# Arabidopsis thaliana MTR4 DExH-box ATP-dependent RNA helicase DExH9

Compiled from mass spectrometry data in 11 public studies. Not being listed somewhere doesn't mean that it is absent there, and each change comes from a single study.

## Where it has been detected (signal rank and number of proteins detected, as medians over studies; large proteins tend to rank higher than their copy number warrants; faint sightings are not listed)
  embryo  no. 1100 of 1900 (1 study)
  cultured cells  no. 2600 of 5100 (2 studies, 2400 to 2800)
  whole plant  no. 4100 of 8400 (2 studies, 2100 to 6100)
  root  no. 4500 of 7800 (2 studies, 4200 to 4800)
  seed  no. 4600 of 7800 (1 study)

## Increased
  nitrogen starvation vs control with nitrogen, in atg7 knockout, in Arabidopsis thaliana plants: 1.7-fold (n=4)
  nitrogen starvation vs control with nitrogen, in atg8 nine-gene mutant, in Arabidopsis thaliana plants: 1.8-fold (n=4)

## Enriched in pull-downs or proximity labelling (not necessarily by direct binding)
  GBPL3-TurboID-3HA pull-down vs wild-type control pull-down, in streptavidin pull-downs from biotin-treated 7-day-old Arabidopsis thaliana seedlings: 2.3-fold (n=2)
  ACINUS-TurboID vs TurboID-YFP control, in streptavidin pull-downs from 10-day-old Arabidopsis thaliana seedlings: 4.9-fold (n=3)
  TGH-TurboID pull-down vs YFP-TurboID control, in streptavidin pull-downs from biotin-treated Arabidopsis thaliana seedlings expressing TurboID fusions: 9.4-fold (n=3)